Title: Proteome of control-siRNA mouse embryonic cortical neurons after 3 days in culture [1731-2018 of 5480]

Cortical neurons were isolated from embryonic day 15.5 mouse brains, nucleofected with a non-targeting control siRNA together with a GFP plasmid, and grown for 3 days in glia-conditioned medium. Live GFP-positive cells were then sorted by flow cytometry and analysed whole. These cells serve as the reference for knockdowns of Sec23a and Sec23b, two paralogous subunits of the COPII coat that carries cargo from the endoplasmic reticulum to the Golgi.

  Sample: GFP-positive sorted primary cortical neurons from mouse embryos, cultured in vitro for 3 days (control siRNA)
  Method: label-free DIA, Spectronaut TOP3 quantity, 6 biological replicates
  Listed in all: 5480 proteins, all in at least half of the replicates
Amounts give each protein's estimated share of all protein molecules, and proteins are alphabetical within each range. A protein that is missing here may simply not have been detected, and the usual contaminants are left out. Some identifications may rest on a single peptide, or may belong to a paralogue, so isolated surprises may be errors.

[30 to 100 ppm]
  Aarsd1
  Acbd3
  Acot13
  Actn1
  Actr10
  Acy1
  Agk
  Ahcyl2
  Aimp2
  Aip
  Ak1
  Ampd2
  Ap1g1
  Apmap
  Appl1
  Arhgap35
  Arl8a
  Ash2l
  Asrgl1
  Bcap31
  Bckdha
  Bin1
  Bnip1
  Bpnt1
  Brd4
  Bsg
  Cab39
  Camk2b
  Camlg
  Cavin1
  Cbfb
  Ccdc106
  Ccdc47
  Ccdc6
  Ccdc9
  Cd200
  Cd2bp2
  Cdc42ep4
  Cdk9
  Chmp1a
  Chtop
  Clptm1
  Cmas
  Cmtr1
  Cnot1
  Cnot4
  Cnpy3
  Cog6
  Copg2
  Crk
  Cryz
  Csrp2
  Cstf2t
  Ctnna1
  Cttnbp2nl
  Cul2
  Cyth2
  Dad1
  Derpc
  Dock7
  Dpm1
  Ehd1
  Ei24
  Eif2b2
  Eif5b
  Elac2
  Elp3
  Emc4
  Eml4
  Epb41
  Epb41l2
  Epb41l3
  Erc2
  Exoc7
  Exoc8
  Exosc7
  Exosc9
  Faf2
  FAM120A
  Fam168a
  Fam210b
  Fam50a
  Fam53c
  Flot2
  Fth1
  Gapvd1
  Gclc
  Gclm
  Gfus
  Gldc
  Gls
  Gnai2
  Gnas
  Gnb1
  Gpd2
  Gpt2
  Gramd1b
  Gtf2e1
  Gtpbp4
  Haus4
  Hdac6
  Hexim1
  Hmgcr
  Hook3
  Hpf1
  Hprt1
  Igf2bp2
  Ilkap
  Ivns1abp
  Kif1b
  Kif21a
  Klc4
  Lamb1
  Larp4
  Ldb1
  Letm1
  Lmcd1
  Lrch2
  Maoa
  Map6
  Mapre3
  Max
  Mccc2
  Mea1
  Mien1
  Mob4
  Mrps23
  Mrps30
  Mtap
  Mtatp8
  Naa30
  Naa50
  Nagk
  Napg
  Nat10
  Naxd
  Ndrg3
  Ndufa12
  Ndufa6
  Ndufa8
  Ndufab1
  Ndufb4
  Ndufb7
  Ndufs5
  Ndufs7
  Ndufv3
  Nelfa
  Nelfe
  Nfyc
  Nit2
  Nol7
  Nosip
  Nrde2
  Nt5c
  Nt5dc3
  Nudt4
  Nufip2
  Paip1
  Pcp4
  Pcyt1a
  Pcyt2
  Pex14
  Pgm3
  Pgp
  Pip4k2b
  Pip5k1c
  Pitpna
  Pja2
  Pld3
  Plrg1
  Pmpca
  Pogz
  Ppih
  Ppme1
  Ppp1r1a
  Ppp4c
  Ppp5c
  Preb
  Prkacb
  Prkar1a
  Prune1
  Psme2
  Psme3ip1
  Ptpn12
  Pum1
  Pum2
  Pura
  Pycr1
  Q8C3W1, Uncharacterized protein C1orf198 homolog
  Q91V76, Ester hydrolase C11orf54 homolog
  Q9D9H8, Mitochondrial protein C2orf69 homolog
  Qki
  Qrich1
  Rab21
  Rab35
  Rab5b
  Rabep1
  Rad23a
  Rbbp6
  Rbfox2
  Rbm5
  Rfc2
  Rhot1
  Rnaseh2c
  Rnf20
  RO60
  Rpl36
  Rsrc2
  Sarm1
  Scpep1
  Sel1l
  Septin5
  Sh3gl1
  Sh3glb1
  Sh3kbp1
  Sh3pxd2b
  Sin3a
  Sirt2
  Slc25a20
  Smap
  Smap2
  Smarcd1
  Smchd1
  Smndc1
  Sms
  Snap47
  Snap91
  Snx2
  Spcs1
  Sra1
  Src
  Srgap3
  Srp9
  Srrm1
  Srsf10
  Ssbp3
  Stam
  Stau2
  Steep1
  Stk39
  Stmn3
  Stub1
  Suclg2
  Sumo3
  Swi5
  Taf10
  Tax1bp3
  Tbcc
  Tbr1
  Tcf25
  Tdrd3
  Timm10
  Timm8b
  Tle3
  Tln2
  Tmx4
  Tnik
  Tnpo2
  Tnrc6b
  Trio
  Trip12
  Tsc22d3
  Tsnax
  Txlna
  Ubac2
  Ube2v1
  Ube4b
  Ubr4
  Ubr7
  Umps
  Wasf1
  Wasl
  Wbp2
  Wdr44
  Wnk2
  Wtap
  Xrcc5
  Yme1l1
  Zc3h15
  Zc3hc1
  Zeb2
  Zfand6
  Zmym2
  Znf532
  Znf593
  Znf609
  Znrf2
  Zscan21